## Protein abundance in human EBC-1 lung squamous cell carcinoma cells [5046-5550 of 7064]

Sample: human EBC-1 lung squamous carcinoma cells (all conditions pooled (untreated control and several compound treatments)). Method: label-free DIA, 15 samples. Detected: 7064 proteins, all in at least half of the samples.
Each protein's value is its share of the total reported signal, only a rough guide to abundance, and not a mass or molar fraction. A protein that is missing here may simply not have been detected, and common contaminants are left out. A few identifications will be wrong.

5046. GCSH [21 ppm]
5047. LIMD1 [21 ppm]
5048. ZNF580 [21 ppm]
5049. TAP1 [21 ppm]
5050. PPP1R9B [21 ppm]
5051. ARHGEF17 [21 ppm]
5052. RBIS [21 ppm]
5053. PLEC1 [21 ppm]
5054. TARBP2 [21 ppm]
5055. PLK1 [21 ppm]
5056. LMTK2 [21 ppm]
5057. GAB1 [21 ppm]
5058. CMC1 [21 ppm]
5059. ERCC3 [21 ppm]
5060. SMARCA2 [21 ppm]
5061. POT1 [21 ppm]
5062. PDRG1 [21 ppm]
5063. AP4E1 [21 ppm]
5064. MEF2D [21 ppm]
5065. NCAPH2 [21 ppm]
5066. SPRYD7 [21 ppm]
5067. LTBP1 [21 ppm]
5068. GK [21 ppm]
5069. PIK3C2A [21 ppm]
5070. UBR1 [21 ppm]
5071. KIF2C [21 ppm]
5072. OTUD7B [21 ppm]
5073. LAMC1 [21 ppm]
5074. HDDC2 [21 ppm]
5075. SORT1 [21 ppm]
5076. PGS1 [21 ppm]
5077. NUFIP1 [21 ppm]
5078. PDK2 [21 ppm]
5079. TOPBP1 [21 ppm]
5080. KHDC4 [21 ppm]
5081. TRAPPC13 [21 ppm]
5082. HJURP [21 ppm]
5083. PPP1R3D [21 ppm]
5084. PYCR2 [21 ppm]
5085. IFT57 [21 ppm]
5086. QPCTL [21 ppm]
5087. BABAM1 [21 ppm]
5088. TRIM59 [21 ppm]
5089. SIRT2 [21 ppm]
5090. MRPL35 [21 ppm]
5091. AMOTL2 [21 ppm]
5092. SIPA1L1 [21 ppm]
5093. PSMC3IP [21 ppm]
5094. LRRC8A [21 ppm]
5095. FASTKD5 [21 ppm]
5096. PAXBP1 [21 ppm]
5097. ARHGAP21 [20 ppm]
5098. STXBP4 [20 ppm]
5099. BAG1 [20 ppm]
5100. ZBTB21 [20 ppm]
5101. ZDHHC13 [20 ppm]
5102. ZSCAN18 [20 ppm]
5103. TAX1BP1 [20 ppm]
5104. PCGF2 [20 ppm]
5105. FRMD8 [20 ppm]
5106. BIRC2 [20 ppm]
5107. RLIG1 [20 ppm]
5108. HIF1AN [20 ppm]
5109. SPINDOC [20 ppm]
5110. ATXN1L [20 ppm]
5111. KIF1C [20 ppm]
5112. SLC41A3 [20 ppm]
5113. DSN1 [20 ppm]
5114. PKN1 [20 ppm]
5115. PARP16 [20 ppm]
5116. NECTIN1 [20 ppm]
5117. SS18L1 [20 ppm]
5118. GLT8D1 [20 ppm]
5119. TMEM68 [20 ppm]
5120. GRB7 [20 ppm]
5121. CXorf38 [20 ppm]
5122. CHD7 [20 ppm]
5123. DCXR [20 ppm]
5124. YIF1B [20 ppm]
5125. ARHGAP10 [20 ppm]
5126. GATD1 [20 ppm]
5127. DDA1 [20 ppm]
5128. POLR2M [20 ppm]
5129. SCAND1 [20 ppm]
5130. PRKD1 [20 ppm]
5131. CWC22 [20 ppm]
5132. CARD11 [20 ppm]
5133. CNNM3 [20 ppm]
5134. cDNA, FLJ96655, highly similar to Homo sapiens stromal membrane-associated protein 1 (SMAP1), mRNA (B2RDK5) [20 ppm]
5135. MED17 [20 ppm]
5136. PTPRA [20 ppm]
5137. SWI5 [20 ppm]
5138. ACTR6 [20 ppm]
5139. TTK [20 ppm]
5140. UHRF2 [20 ppm]
5141. RNF181 [20 ppm]
5142. DNAJB4 [20 ppm]
5143. SPATS2 [20 ppm]
5144. CLU [20 ppm]
5145. RBM41 [20 ppm]
5146. COX15 [20 ppm]
5147. INCENP [20 ppm]
5148. FTSJ1 [20 ppm]
5149. MAZ [20 ppm]
5150. RMI2 [20 ppm]
5151. SETD2 [20 ppm]
5152. TASOR2 [20 ppm]
5153. CACUL1 [20 ppm]
5154. DENND3 [20 ppm]
5155. MITD1 [20 ppm]
5156. SRGAP2 [20 ppm]
5157. SLC11A2 [20 ppm]
5158. MICU2 [20 ppm]
5159. ALG10 [20 ppm]
5160. MAP3K7 [20 ppm]
5161. SLC67A1 [20 ppm]
5162. NLRX1 [20 ppm]
5163. NABP2 [20 ppm]
5164. GPATCH11 [20 ppm]
5165. FSAF1 [20 ppm]
5166. GNAQ [20 ppm]
5167. KDM5A [20 ppm]
5168. BRD7 [20 ppm]
5169. ATAD2B [20 ppm]
5170. CYP1B1 [20 ppm]
5171. cDNA FLJ42130 fis, clone TESTI2014716, highly similar to G-rich sequence factor 1 (B3KW50) [20 ppm]
5172. TOP3A [20 ppm]
5173. SCFD2 [20 ppm]
5174. TTC21B [20 ppm]
5175. UBTD2 [20 ppm]
5176. CDKN2C [20 ppm]
5177. RREB1 [20 ppm]
5178. MRPL51 [20 ppm]
5179. QRSL1 [20 ppm]
5180. MCL1 [20 ppm]
5181. MTFR1 [20 ppm]
5182. NFKBIL1 [20 ppm]
5183. HDHD2 [20 ppm]
5184. TIMP2 [20 ppm]
5185. SELENOS [20 ppm]
5186. ZFYVE16 [20 ppm]
5187. PAPSS2 [20 ppm]
5188. SLC38A10 [20 ppm]
5189. SLC9A6 [20 ppm]
5190. USP13 [20 ppm]
5191. PPIP5K2 [20 ppm]
5192. STK4 [20 ppm]
5193. NR2F1 [20 ppm]
5194. HACL1 [20 ppm]
5195. ECT2 [20 ppm]
5196. ABLIM3 [20 ppm]
5197. UBN1 [20 ppm]
5198. POGZ [20 ppm]
5199. ASRGL1 [20 ppm]
5200. UNC119 [20 ppm]
5201. IFT88 [20 ppm]
5202. DIAPH2 [20 ppm]
5203. SOX4 [20 ppm]
5204. POLRMT [20 ppm]
5205. RETREG2 [20 ppm]
5206. APOBEC3F [20 ppm]
5207. TRMU [19 ppm]
5208. UXS1 [19 ppm]
5209. PFKFB2 [19 ppm]
5210. cDNA FLJ78298 (A8K948) [19 ppm]
5211. MICALL1 [19 ppm]
5212. HLA-DQB1 [19 ppm]
5213. ACBD5 [19 ppm]
5214. HABP4 [19 ppm]
5215. cDNA FLJ51970, highly similar to Homo sapiens cordon-bleu homolog (COBL), mRNA (B4DF11) [19 ppm]
5216. TCEAL3 [19 ppm]
5217. VPS33B [19 ppm]
5218. PHKA1 [19 ppm]
5219. TTC13 [19 ppm]
5220. HLA-E [19 ppm]
5221. ZWILCH [19 ppm]
5222. CDC42EP1 [19 ppm]
5223. AUP1 [19 ppm]
5224. TM9SF1 [19 ppm]
5225. ELF2 [19 ppm]
5226. UCK2 [19 ppm]
5227. SETX [19 ppm]
5228. FCHO2 [19 ppm]
5229. RNF14 [19 ppm]
5230. GALNT1 [19 ppm]
5231. NCBP2AS2 [19 ppm]
5232. DHRS7B [19 ppm]
5233. ASB9 [19 ppm]
5234. PDPK1 [19 ppm]
5235. ARIH2 [19 ppm]
5236. ZBTB8OS [19 ppm]
5237. ZNHIT3 [19 ppm]
5238. NFAT5 [19 ppm]
5239. FOCAD [19 ppm]
5240. PLEKHA6 [19 ppm]
5241. ELP4 [19 ppm]
5242. CIR1 [19 ppm]
5243. CROT [19 ppm]
5244. CARM1 [19 ppm]
5245. NDRG4 [19 ppm]
5246. LETMD1 [19 ppm]
5247. ANAPC16 [19 ppm]
5248. DOP1B [19 ppm]
5249. TBC1D22A [19 ppm]
5250. PRSS8 [19 ppm]
5251. TMEM256 [19 ppm]
5252. USP42 [19 ppm]
5253. TMEM65 [19 ppm]
5254. PDZD11 [19 ppm]
5255. ATG101 [19 ppm]
5256. NFXL1 [19 ppm]
5257. RAD18 [19 ppm]
5258. ATXN3 [19 ppm]
5259. PRXL2B [19 ppm]
5260. TASP1 [19 ppm]
5261. PAM16 [19 ppm]
5262. TBC1D10A [19 ppm]
5263. SPRYD4 [19 ppm]
5264. NFIX [19 ppm]
5265. NADSYN1 [19 ppm]
5266. ITM2C [19 ppm]
5267. FCHSD2 [19 ppm]
5268. INPP5K [19 ppm]
5269. DECR2 [19 ppm]
5270. ARAF [19 ppm]
5271. PPDPF [19 ppm]
5272. EXT2 [19 ppm]
5273. RCHY1 [19 ppm]
5274. ARRDC1 [19 ppm]
5275. KIF15 [19 ppm]
5276. ARHGAP12 [19 ppm]
5277. OGFOD2 [19 ppm]
5278. SLC25A29 [19 ppm]
5279. GBP4 [19 ppm]
5280. WRAP53 [19 ppm]
5281. MMP14 [19 ppm]
5282. MPC2 [19 ppm]
5283. DAG1 [19 ppm]
5284. IVNS1ABP [19 ppm]
5285. AP5S1 [19 ppm]
5286. HECTD3 [19 ppm]
5287. BECN1 [19 ppm]
5288. PDK1 [19 ppm]
5289. ANKRD40 [19 ppm]
5290. DOCK5 [19 ppm]
5291. RNPC3 [19 ppm]
5292. LLPH [19 ppm]
5293. EXOC2 [19 ppm]
5294. FLOT1 [19 ppm]
5295. GTF2H3 [19 ppm]
5296. NSD3 [19 ppm]
5297. ORC1 [19 ppm]
5298. REPS2 [19 ppm]
5299. TRABD [19 ppm]
5300. TFB2M [19 ppm]
5301. PIP4P2 [19 ppm]
5302. ADGRG6 [19 ppm]
5303. MPP7 [19 ppm]
5304. UBAP1 [19 ppm]
5305. UBQLN4 [19 ppm]
5306. MMTAG2 [19 ppm]
5307. LONP2 [19 ppm]
5308. PIK3R2 [19 ppm]
5309. RNF149 [19 ppm]
5310. Asparagine synthetase [glutamine-hydrolyzing] (B4DY32) [19 ppm]
5311. MTHFS [19 ppm]
5312. CRBN [19 ppm]
5313. NFKBIE [19 ppm]
5314. ZNF668 [19 ppm]
5315. ACTR5 [19 ppm]
5316. EPG5 [19 ppm]
5317. CUEDC1 [19 ppm]
5318. PTDSS1 [19 ppm]
5319. GTF2H2C [19 ppm]
5320. RFK [19 ppm]
5321. RC3H1 [19 ppm]
5322. DCAF8 [19 ppm]
5323. CARMIL1 [19 ppm]
5324. CTU1 [19 ppm]
5325. LHPP [19 ppm]
5326. CCNH [19 ppm]
5327. PIKFYVE [19 ppm]
5328. GLIPR1 [18 ppm]
5329. ANXA10 [18 ppm]
5330. HIP1 [18 ppm]
5331. CEP85 [18 ppm]
5332. FOSL2 [18 ppm]
5333. TUBGCP6 [18 ppm]
5334. FAM234A [18 ppm]
5335. GCAT [18 ppm]
5336. PHYH [18 ppm]
5337. RETREG3 [18 ppm]
5338. RP2 [18 ppm]
5339. ZBTB14 [18 ppm]
5340. ZFTRAF1 [18 ppm]
5341. METAP1D [18 ppm]
5342. MAF1 [18 ppm]
5343. UCKL1 [18 ppm]
5344. C5orf22 [18 ppm]
5345. RAD17 [18 ppm]
5346. JADE2 [18 ppm]
5347. CD81 [18 ppm]
5348. GLMP [18 ppm]
5349. SDHAF4 [18 ppm]
5350. ORC5 [18 ppm]
5351. FMC1 [18 ppm]
5352. TDRD7 [18 ppm]
5353. cDNA FLJ46879 fis, clone UTERU3015011, highly similar to Paxillin (Q6ZQU7) [18 ppm]
5354. MAPK8 [18 ppm]
5355. H6PD [18 ppm]
5356. FERMT2 [18 ppm]
5357. AAK1 [18 ppm]
5358. RIOX1 [18 ppm]
5359. CLASP2 [18 ppm]
5360. ORC4 [18 ppm]
5361. KCTD9 [18 ppm]
5362. STX18 [18 ppm]
5363. FAM120B [18 ppm]
5364. USE1 [18 ppm]
5365. RNF220 [18 ppm]
5366. MARS2 [18 ppm]
5367. ELMO2 [18 ppm]
5368. NXN [18 ppm]
5369. GYS1 [18 ppm]
5370. TDRD3 [18 ppm]
5371. DUS1L [18 ppm]
5372. MTRR [18 ppm]
5373. MADD [18 ppm]
5374. RBFA [18 ppm]
5375. USP33 [18 ppm]
5376. MZT2B [18 ppm]
5377. ALG3 [18 ppm]
5378. SAC3D1 [18 ppm]
5379. GNB1L [18 ppm]
5380. RNASET2 [18 ppm]
5381. GALK2 [18 ppm]
5382. RALGPS2 [18 ppm]
5383. PROM2 [18 ppm]
5384. SLC4A2 [18 ppm]
5385. NUSAP1 [18 ppm]
5386. SLC39A14 [18 ppm]
5387. RMND5A [18 ppm]
5388. FZD6 [18 ppm]
5389. TBC1D17 [18 ppm]
5390. EML2 [18 ppm]
5391. PMM1 [18 ppm]
5392. SHOC2 [18 ppm]
5393. BEND3 [18 ppm]
5394. REEP6 [18 ppm]
5395. TAF8 [18 ppm]
5396. DHX33 [18 ppm]
5397. GNAI1 [18 ppm]
5398. PCNT [18 ppm]
5399. PHLDB2 [18 ppm]
5400. RAD1 [18 ppm]
5401. CLCN7 [18 ppm]
5402. CYSTM1 [18 ppm]
5403. KIF3A [18 ppm]
5404. SSBP4 [18 ppm]
5405. STAT5B [18 ppm]
5406. HOMER3 [18 ppm]
5407. TFDP1 [18 ppm]
5408. SFXN4 [18 ppm]
5409. CRELD1 [18 ppm]
5410. SCAF1 [18 ppm]
5411. HLCS [18 ppm]
5412. SUDS3 [18 ppm]
5413. KYAT1 [18 ppm]
5414. SEMA4C [18 ppm]
5415. NF1 [18 ppm]
5416. TAF2 [18 ppm]
5417. SPATA20 [18 ppm]
5418. FAM110A [18 ppm]
5419. GALNT12 [18 ppm]
5420. NAF1 [18 ppm]
5421. MSRB2 [18 ppm]
5422. PRMT7 [18 ppm]
5423. PRAG1 [18 ppm]
5424. ADAT1 [18 ppm]
5425. MT-CO3 [18 ppm]
5426. CENPK [18 ppm]
5427. WDR4 [18 ppm]
5428. PPIL2 [18 ppm]
5429. WDR11 [18 ppm]
5430. SLC9A1 [18 ppm]
5431. RNF169 [18 ppm]
5432. CALCOCO2 [18 ppm]
5433. ZCCHC3 [18 ppm]
5434. PSEN1 [18 ppm]
5435. MED19 [18 ppm]
5436. DNAJC16 [18 ppm]
5437. CEP20 [18 ppm]
5438. IFI27L2 [18 ppm]
5439. ZMYND11 [18 ppm]
5440. RERE [18 ppm]
5441. TNK1 [18 ppm]
5442. CDC42EP2 [18 ppm]
5443. ALG5 [18 ppm]
5444. USP11 [18 ppm]
5445. GTPBP3 [17 ppm]
5446. DLG5 [17 ppm]
5447. GPS2 [17 ppm]
5448. TENT4B [17 ppm]
5449. RCC1L [17 ppm]
5450. FAM168A [17 ppm]
5451. VPS37C [17 ppm]
5452. TSKU [17 ppm]
5453. EFL1 [17 ppm]
5454. DOLPP1 [17 ppm]
5455. SOS1 [17 ppm]
5456. PI4KA [17 ppm]
5457. FHL3 [17 ppm]
5458. ZNF525 [17 ppm]
5459. RARS2 [17 ppm]
5460. MROH1 [17 ppm]
5461. MED10 [17 ppm]
5462. SNX29 [17 ppm]
5463. SLC30A6 [17 ppm]
5464. TRMT2A [17 ppm]
5465. ACTR8 [17 ppm]
5466. TBC1D2 [17 ppm]
5467. CEP44 [17 ppm]
5468. DENND4C [17 ppm]
5469. UGT8 [17 ppm]
5470. HEATR5B [17 ppm]
5471. NTAQ1 [17 ppm]
5472. ISCA1 [17 ppm]
5473. CDKN1A [17 ppm]
5474. PPM1F [17 ppm]
5475. ALG9 [17 ppm]
5476. SEMA3C [17 ppm]
5477. ITPRIP [17 ppm]
5478. VWA8 [17 ppm]
5479. TTC9 [17 ppm]
5480. ATP13A1 [17 ppm]
5481. PPP4R3B [17 ppm]
5482. JAG1 [17 ppm]
5483. CTF1 [17 ppm]
5484. NDC80 [17 ppm]
5485. OBSL1 [17 ppm]
5486. MAP4K3 [17 ppm]
5487. UAP1L1 [17 ppm]
5488. HINT3 [17 ppm]
5489. FRAS1 [17 ppm]
5490. PDZD8 [17 ppm]
5491. SMIM26 [17 ppm]
5492. GAN [17 ppm]
5493. CPLX1 [17 ppm]
5494. PCCA [17 ppm]
5495. TMUB1 [17 ppm]
5496. SVBP [17 ppm]
5497. SFR1 [17 ppm]
5498. RGS3 [17 ppm]
5499. DAPP1 [17 ppm]
5500. URB1 [17 ppm]
5501. SLC5A6 [17 ppm]
5502. MSL3 [17 ppm]
5503. TMEM40 [17 ppm]
5504. HTT [17 ppm]
5505. QSOX1 [17 ppm]
5506. PRRC2A (A0A1U9X993) [17 ppm]
5507. ATP2B4 [17 ppm]
5508. PHKA2 [17 ppm]
5509. V-type proton ATPase subunit D (Q9NW63) [17 ppm]
5510. TMEM63B [17 ppm]
5511. PRSS22 [17 ppm]
5512. SH3RF1 [17 ppm]
5513. ARB2A [17 ppm]
5514. GAPDH (K4EN11) [17 ppm]
5515. HPS6 [17 ppm]
5516. TOR3A [17 ppm]
5517. TLE1 [17 ppm]
5518. LTBR [17 ppm]
5519. MTMR1 [17 ppm]
5520. CLSTN1 [17 ppm]
5521. PHC1 [17 ppm]
5522. CMIP [17 ppm]
5523. MED16 [17 ppm]
5524. MED25 [17 ppm]
5525. PLEKHF1 [17 ppm]
5526. NME6 [17 ppm]
5527. FBXO38 [17 ppm]
5528. CFH [17 ppm]
5529. RBPMS [17 ppm]
5530. SLC39A10 [17 ppm]
5531. MBLAC2 [17 ppm]
5532. ZC3H8 [17 ppm]
5533. DDX19B [17 ppm]
5534. VPS36 [17 ppm]
5535. SNX7 [17 ppm]
5536. BRI3 [17 ppm]
5537. MBD4 [17 ppm]
5538. MBTPS2 [17 ppm]
5539. MAP2K5 [17 ppm]
5540. USP40 [17 ppm]
5541. EEF2K [17 ppm]
5542. TFAP2A [17 ppm]
5543. AP5Z1 [17 ppm]
5544. WDR7 [17 ppm]
5545. INTS6 [17 ppm]
5546. IRF2 [17 ppm]
5547. LMBRD2 [17 ppm]
5548. CDS1 [17 ppm]
5549. WDR81 [17 ppm]
5550. MAN2A2 [17 ppm]